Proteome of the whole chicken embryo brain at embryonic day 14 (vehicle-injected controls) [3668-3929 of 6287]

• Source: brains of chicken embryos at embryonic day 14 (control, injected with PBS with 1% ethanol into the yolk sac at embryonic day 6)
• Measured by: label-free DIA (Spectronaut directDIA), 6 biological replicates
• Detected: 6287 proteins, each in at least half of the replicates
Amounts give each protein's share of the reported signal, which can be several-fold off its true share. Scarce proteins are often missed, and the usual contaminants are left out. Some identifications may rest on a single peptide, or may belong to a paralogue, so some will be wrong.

• ZFYVE19 (Zinc finger FYVE-type containing 19) — 23 ppm
• CG-1B (Beta-galactoside-binding lectin) — 23 ppm
• SPECC1 (Sperm antigen with calponin homology and coiled-coil domains 1) — 23 ppm
• CTTNBP2 (Cortactin binding protein 2) — 23 ppm
• PTTG1IP2 (PSI domain-containing protein) — 23 ppm
• STX17 (Syntaxin 17) — 23 ppm
• GFAP (Glial fibrillary acidic protein) — 23 ppm
• LOC776275 (Transmembrane protein 263) — 23 ppm
• P13914 (Arylamine N-acetyltransferase, pineal gland isozyme NAT-3) — 23 ppm
• CSPG4 (Chondroitin sulfate proteoglycan 4) — 23 ppm
• SACS (Sacsin molecular chaperone) — 23 ppm
• ARID1A (AT-rich interaction domain 1A) — 23 ppm
• CA8 (Carbonic anhydrase 8) — 23 ppm
• PGPEP1 (Pyroglutamyl-peptidase I) — 23 ppm
• CHAMP1 (Chromosome alignment maintaining phosphoprotein 1) — 23 ppm
• EFHD1 (EF-hand domain family member D1) — 23 ppm
• HSD17B11 (Estradiol 17-beta-dehydrogenase 11) — 23 ppm
• CD99 (CD99 molecule (human Xg blood group)) — 23 ppm
• GGT7 (Glutathione hydrolase) — 23 ppm
• KCTD1 (Potassium channel tetramerization domain containing 1) — 23 ppm
• UBXN7 (UBX domain-containing protein 7) — 23 ppm
• A0A8V0XX21 (Hydantoinase B/oxoprolinase domain-containing protein) — 22 ppm
• MRPL58 (Mitochondrial ribosomal protein L58) — 22 ppm
• OMP (Calpain 5) — 22 ppm
• TBC1D23 (TBC1 domain family member 23) — 22 ppm
• SUMF2 (Chaperonin containing TCP1 subunit 6A) — 22 ppm
• LOC420039 (IF rod domain-containing protein) — 22 ppm
• CD82 (Tetraspanin) — 22 ppm
• SELENOM (Selenoprotein M) — 22 ppm
• RALGAPB (Ral GTPase activating protein non-catalytic beta subunit) — 22 ppm
• KIAA0930 (KIAA0930) — 22 ppm
• TMEM9 (Transmembrane protein 9) — 22 ppm
• EVI5 (Ecotropic viral integration site 5) — 22 ppm
• PHF14 (PHD finger protein 14) — 22 ppm
• TPD52L1 (Tumor protein D53 homolog) — 22 ppm
• SYNGR1 (Synaptogyrin) — 22 ppm
• PUS7 (Pseudouridine synthase 7) — 22 ppm
• GPRIN3 (GPRIN family member 3) — 22 ppm
• SCOC (Short coiled-coil protein) — 22 ppm
• SH3GL3 (Endophilin-A3) — 22 ppm
• BRD3 (Bromodomain containing 3) — 22 ppm
• PCDH9 (Protocadherin 9) — 22 ppm
• VPS37B (VPS37B subunit of ESCRT-I) — 22 ppm
• KCND2 (Potassium voltage-gated channel subfamily D member 2) — 22 ppm
• C4BPG (Complement component 4 binding protein, GPI-anchored) — 22 ppm
• EEF1E1 (Eukaryotic translation elongation factor 1 epsilon 1) — 22 ppm
• MFAP1 (Microfibrillar associated protein 1) — 22 ppm
• MB21D2 (Mab-21 domain containing 2) — 22 ppm
• NME7 (NME/NM23 family member 7) — 22 ppm
• SMIM7 (Small integral membrane protein 7) — 22 ppm
• SEC62 (Translocation protein SEC62) — 22 ppm
• SPATS2 (Spermatogenesis associated serine rich 2) — 22 ppm
• PIK3R4 (non-specific serine/threonine protein kinase) — 22 ppm
• UHRF2 (E3 ubiquitin-protein ligase UHRF) — 22 ppm
• LAMC1 (Laminin subunit gamma 1) — 22 ppm
• HMGN3 (High mobility group nucleosome-binding domain-containing protein 3) — 22 ppm
• GTF2F2 (General transcription factor IIF subunit 2) — 22 ppm
• FNTB (Protein farnesyltransferase subunit beta) — 22 ppm
• AGPAT5 (1-acylglycerol-3-phosphate O-acyltransferase 5) — 22 ppm
• WASHC5 (WASH complex subunit 5) — 22 ppm
• TRAPPC2 (Trafficking protein particle complex subunit 2) — 22 ppm
• ASRGL1 (Isoaspartyl peptidase/L-asparaginase) — 22 ppm
• LMO3 (LIM domain only 3) — 22 ppm
• NIT1 (CN hydrolase domain-containing protein) — 22 ppm
• CPSF3 (Cleavage and polyadenylation specific factor 3) — 22 ppm
• MYH1C (Uncharacterized protein) — 22 ppm
• STAT3 (Signal transducer and activator of transcription 3) — 22 ppm
• FGFR3 (Fibroblast growth factor receptor 3) — 22 ppm
• A0A8V0X6G2 (RING-type E3 ubiquitin transferase) — 22 ppm
• FAM96B (Cytosolic iron-sulfur assembly component 2B) — 22 ppm
• ISPD (D-ribitol-5-phosphate cytidylyltransferase) — 22 ppm
• ATG5 (Autophagy protein 5) — 22 ppm
• CPPED1 (Serine/threonine-protein phosphatase CPPED1) — 22 ppm
• BOP1 (Ribosome biogenesis protein BOP1) — 22 ppm
• A0A8V0XCR7 (Caseinolytic peptidase B protein homolog) — 22 ppm
• IGF1R (Tyrosine-protein kinase receptor) — 22 ppm
• SCN3B (Sodium channel subunit beta-3) — 22 ppm
• GIGYF2 (GRB10 interacting GYF protein 2) — 22 ppm
• MTFR1L (Mitochondrial fission regulator) — 22 ppm
• ENTPD1 (Ectonucleoside triphosphate diphosphohydrolase 1) — 22 ppm
• RBBP5 (RB binding protein 5, histone lysine methyltransferase complex subunit) — 22 ppm
• HGH1 (Protein HGH1 homolog) — 22 ppm
• WDCP (WD repeat and coiled-coil-containing protein) — 22 ppm
• DNAL1 (Dynein axonemal light chain 1) — 22 ppm
• ATCAY (ATCAY kinesin light chain interacting caytaxin) — 22 ppm
• SERHL (Serine hydrolase-like (pseudo) — 22 ppm
• WDR12 (Ribosome biogenesis protein WDR12) — 22 ppm
• LPGAT1 (Lysophosphatidylglycerol acyltransferase 1) — 22 ppm
• VANGL2 (Vang-like protein) — 22 ppm
• C1QTNF4 (C1q and TNF related 4) — 22 ppm
• NPM3 (Nucleophosmin/nucleoplasmin 3) — 22 ppm
• BYSL (Bystin like) — 22 ppm
• STX3 (Syntaxin 3) — 22 ppm
• ALPL (Alkaline phosphatase, tissue-nonspecific isozyme) — 22 ppm
• DLG1 (Discs large MAGUK scaffold protein 1) — 22 ppm
• MAGI3 (Membrane associated guanylate kinase, WW and PDZ domain containing 3) — 22 ppm
• HINT1 (Histidine triad nucleotide binding protein 2) — 22 ppm
• MECR (Mitochondrial trans-2-enoyl-CoA reductase) — 22 ppm
• Mylk (Myosin light chain kinase, smooth muscle) — 22 ppm
• MEAK7 (MTOR-associated protein MEAK7) — 21 ppm
• GRM1 (Glutamate metabotropic receptor 1) — 21 ppm
• DICER1 (Endoribonuclease Dicer) — 21 ppm
• DBR1 (Lariat debranching enzyme) — 21 ppm
• NOA1 (Nitric oxide associated 1) — 21 ppm
• CMC1 (COX assembly mitochondrial protein) — 21 ppm
• DDC (Dopa decarboxylase) — 21 ppm
• GFRA4 (GDNF family receptor alpha-4) — 21 ppm
• SLC7A3 (Solute carrier family 7 member 3) — 21 ppm
• GNG12 (Guanine nucleotide-binding protein subunit gamma) — 21 ppm
• MRPL41 (Mitochondrial ribosomal protein L41) — 21 ppm
• MAIP1 (Matrix AAA peptidase interacting protein 1) — 21 ppm
• ZDHHC20 (Palmitoyltransferase) — 21 ppm
• EDIL3 (EGF like repeats and discoidin domains 3) — 21 ppm
• GID8 (Glucose-induced degradation protein 8 homolog) — 21 ppm
• RAB11FIP2 (RAB11 family interacting protein 2) — 21 ppm
• YIPF4 (Protein YIPF4) — 21 ppm
• POLB (DNA polymerase) — 21 ppm
• CSNK1G1 (Casein kinase I isoform gamma-1) — 21 ppm
• EHMT1 (Euchromatic histone lysine methyltransferase 1) — 21 ppm
• MMP15 (Matrix metallopeptidase 15) — 21 ppm
• APOOL (MICOS complex subunit) — 21 ppm
• SCD5 (Stearoyl-CoA desaturase 5) — 21 ppm
• PPM1F (Protein phosphatase, Mg2+/Mn2+ dependent 1F) — 21 ppm
• ANO5 (Anoctamin) — 21 ppm
• MYO6 (Unconventional myosin-VI) — 21 ppm
• VPS4B (vesicle-fusing ATPase) — 21 ppm
• LYRM7 (Complex III assembly factor LYRM7) — 21 ppm
• SLC25A51 (S2551 protein) — 21 ppm
• COMMD5 (COMM domain-containing protein 5) — 21 ppm
• DNAJC9 (DnaJ heat shock protein family (Hsp40) member C9) — 21 ppm
• FGF12 (Fibroblast growth factor) — 21 ppm
• SNTB1 (Syntrophin beta 1) — 21 ppm
• PALD1 (Paladin) — 21 ppm
• SRP9 (Signal recognition particle 9 kDa protein) — 21 ppm
• RBP (Riboflavin-binding protein) — 21 ppm
• KCNMA1 (Calcium-activated potassium channel subunit alpha-1) — 21 ppm
• MYDGF (Myeloid derived growth factor) — 21 ppm
• WTAP (Pre-mRNA-splicing regulator WTAP) — 21 ppm
• ERC2 (ELKS/RAB6-interacting/CAST family member 2) — 21 ppm
• TMEM263 (Transmembrane protein 263) — 21 ppm
• FAM63B (Ubiquitin carboxyl-terminal hydrolase) — 21 ppm
• IRF2BP2 (Interferon regulatory factor 2 binding protein 2) — 21 ppm
• SPTLC1 (Serine palmitoyltransferase long chain base subunit 1) — 21 ppm
• COL6A1 (Collagen alpha-1(VI) chain) — 21 ppm
• HSDL1 (Hydroxysteroid dehydrogenase like 1) — 21 ppm
• A0A8V0XYT9 (Adhesion G protein-coupled receptor B1) — 21 ppm
• LOC121108721 (Rab-GAP TBC domain-containing protein) — 21 ppm
• FEZ1 (Fasciculation and elongation protein zeta 1) — 21 ppm
• SYT4 (Synaptotagmin 4) — 21 ppm
• TOMM6 (Translocase of outer mitochondrial membrane 6) — 21 ppm
• AVL9 (AVL9 cell migration associated) — 21 ppm
• GALNT1 (Polypeptide N-acetylgalactosaminyltransferase) — 21 ppm
• LOC107052389 (Small EDRK-rich factor 1B) — 21 ppm
• GLDC (Glycine cleavage system P protein) — 21 ppm
• DOCK9 (Dedicator of cytokinesis 9) — 21 ppm
• STAG2 (Cohesin subunit SA) — 21 ppm
• SH3PXD2B (SH3 and PX domains 2B) — 21 ppm
• NUP85 (Nuclear pore complex protein Nup85) — 21 ppm
• NUDCD3 (NudC domain containing 3) — 21 ppm
• ISCU (Iron-sulfur cluster assembly enzyme) — 21 ppm
• ARHGDIG (Rho GDP dissociation inhibitor gamma) — 21 ppm
• RAB9A (RAB9A, member RAS onco family) — 21 ppm
• A0A8V0ZGD1 (Uncharacterized protein) — 21 ppm
• SHF (Src homology 2 domain containing F) — 21 ppm
• PDIA5 (Protein disulfide isomerase family A member 5) — 21 ppm
• YARS2 (Tyrosine--tRNA ligase) — 21 ppm
• BAG1 (BCL2 associated athano 1) — 21 ppm
• DDX21 (RNA helicase) — 21 ppm
• ARL2BP (ADP-ribosylation factor-like protein 2-binding protein) — 21 ppm
• FBXL16 (F-box and leucine rich repeat protein 16) — 21 ppm
• CRBN (Protein cereblon) — 21 ppm
• MMGT1 (Membrane magnesium transporter 1) — 20 ppm
• POMGNT2 (Protein O-linked-mannose beta-1,4-N-acetylglucosaminyltransferase 2) — 20 ppm
• RUFY2 (RUN and FYVE domain containing 2) — 20 ppm
• TGM2 (Protein-glutamine gamma-glutamyltransferase 2) — 20 ppm
• TECPR1 (Tectonin beta-propeller repeat-containing protein 1) — 20 ppm
• AP3B1 (AP-3 complex subunit beta) — 20 ppm
• INPP5K (Inositol polyphosphate-5-phosphatase K) — 20 ppm
• PIGU (Phosphatidylinositol glycan anchor biosynthesis class U) — 20 ppm
• CTBP2 (C-terminal binding protein 2) — 20 ppm
• NAT10 (RNA cytidine acetyltransferase) — 20 ppm
• A0A8V0X6D3 (Catenin delta 2) — 20 ppm
• CTSEAL (Cathepsin E-A-like) — 20 ppm
• WDR43 (WD repeat domain 43) — 20 ppm
• EFEMP1 (EGF containing fibulin extracellular matrix protein 1) — 20 ppm
• XRCC6 (X-ray repair cross-complementing protein 5) — 20 ppm
• MAP3K7 (Mitogen-activated protein kinase kinase kinase 7) — 20 ppm
• EXOSC8 (Exosome component 8) — 20 ppm
• LMF1 (Lipase maturation factor) — 20 ppm
• SLC39A11 (Solute carrier family 39 member 11) — 20 ppm
• ATP5S (ATP synthase, H+ transporting, mitochondrial Fo complex subunit s (factor B)) — 20 ppm
• FBXL15 (F-box and leucine rich repeat protein 15) — 20 ppm
• RASA1 (Ras GTPase-activating protein 1) — 20 ppm
• MRPL3 (Large ribosomal subunit protein uL3m) — 20 ppm
• STMN4 (Stathmin 4) — 20 ppm
• HAS3 (Hyaluronan synthase 3) — 20 ppm
• FAM114A2 (Family with sequence similarity 114 member A2) — 20 ppm
• TAGLN (Transgelin) — 20 ppm
• ST8SIA3 (ST8 alpha-N-acetyl-neuraminide alpha-2,8-sialyltransferase 3) — 20 ppm
• TMX4 (Thioredoxin related transmembrane protein 4) — 20 ppm
• APOH (Beta-2-glycoprotein 1) — 20 ppm
• AGA (Aspartylglucosaminidase) — 20 ppm
• NF2 (Neurofibromin 2) — 20 ppm
• GTF2B (Transcription initiation factor IIB) — 20 ppm
• AMDHD2 (N-acetylglucosamine-6-phosphate deacetylase) — 20 ppm
• RDH14 (Retinol dehydrogenase 14) — 20 ppm
• RPS6KB2 (Ribosomal protein S6 kinase B2) — 20 ppm
• LOC107050029 (Voltage-dependent L-type calcium channel subunit beta-3) — 20 ppm
• ACBD5 (Acyl-CoA-binding domain-containing protein 5) — 20 ppm
• EFCAB6 (EF-hand domain-containing protein) — 20 ppm
• OSBPL6 (Oxysterol-binding protein) — 20 ppm
• DUSP22 (Dual specificity phosphatase 22) — 20 ppm
• PRAP1 (Proline rich acidic protein 1) — 20 ppm
• PWP1 (PWP1 homolog, endonuclein) — 20 ppm
• MRC2 (Mannose receptor C type 2) — 20 ppm
• TEX10 (Testis-expressed protein 10 homolog) — 20 ppm
• PDLIM7 (Enigma protein gamma) — 20 ppm
• CACNG2 (Voltage-dependent calcium channel gamma-2 subunit) — 20 ppm
• GGH (folate gamma-glutamyl hydrolase) — 20 ppm
• FADS1 (Cytochrome b5 heme-binding domain-containing protein) — 20 ppm
• MZT1 (Mitotic spindle organizing protein 1) — 20 ppm
• PCM1 (Pericentriolar material 1) — 20 ppm
• SLC30A7 (Zinc transporter 7) — 20 ppm
• KIAA1549 (KIAA1549) — 20 ppm
• ABHD6 (Abhydrolase domain containing 6, acylglycerol lipase) — 20 ppm
• VPS29L (Vacuolar protein sorting-associated protein 29) — 20 ppm
• NFYC (Nuclear transcription factor Y subunit gamma) — 20 ppm
• ADAM23 (ADAM metallopeptidase domain 23) — 20 ppm
• PRKAR1B (Protein kinase cAMP-dependent type I regulatory subunit beta) — 20 ppm
• SULT1E1 (Sulfotransferase) — 20 ppm
• C18orf8 (Regulator of MON1-CCZ1) — 20 ppm
• RPL22L1 (Ribosomal protein L22 like 1) — 20 ppm
• SNX18 (Sorting nexin) — 20 ppm
• NELFA (Negative elongation factor complex member A) — 20 ppm
• TPK1 (Thiamine pyrophosphokinase) — 20 ppm
• ANAPC1 (Anaphase promoting complex subunit 1) — 20 ppm
• UROS (uroporphyrinogen-III synthase) — 20 ppm
• THBS4 (Thrombospondin 4) — 20 ppm
• CCP110 (Centriolar coiled-coil protein 110) — 20 ppm
• TIMM23B (Mitochondrial import inner membrane translocase subunit TIM23) — 20 ppm
• SLC25A33 (Solute carrier family 25 member 33) — 20 ppm
• SAMD14 (Sterile alpha motif domain containing 14) — 19 ppm
• TSC22D2 (TSC22 domain family member 2) — 19 ppm
• MAST2 (non-specific serine/threonine protein kinase) — 19 ppm
• GOLGA7B (Golgin A7 family member B) — 19 ppm
• RAD50 (RAD50 double strand break repair protein) — 19 ppm
• SRP19 (Signal recognition particle 19 kDa protein) — 19 ppm
• ATPAF2 (ATP synthase mitochondrial F1 complex assembly factor 2) — 19 ppm
• MYO7A (Myosin VIIA) — 19 ppm
• DAP (Death associated protein) — 19 ppm
• PROS1 (Protein S) — 19 ppm
• OGFR (Opioid growth factor receptor) — 19 ppm
• SOGA1 (Suppressor of glucose, autophagy associated 1) — 19 ppm
• CUL4A (Cullin 4A) — 19 ppm
• DIAPH2 (Diaphanous related formin 2) — 19 ppm
• PLOD1 (Procollagen-lysine,2-oxoglutarate 5-dioxygenase 1) — 19 ppm
• IQGAP2 (IQ motif containing GTPase activating protein 2) — 19 ppm
• PAPOLB (Poly(A) polymerase) — 19 ppm
• GNL3 (Guanine nucleotide-binding protein-like 3) — 19 ppm
• THOC5 (THO complex subunit 5 homolog) — 19 ppm
• STK25 (Serine/threonine kinase 25) — 19 ppm
• CA10 (Carbonic anhydrase 10) — 19 ppm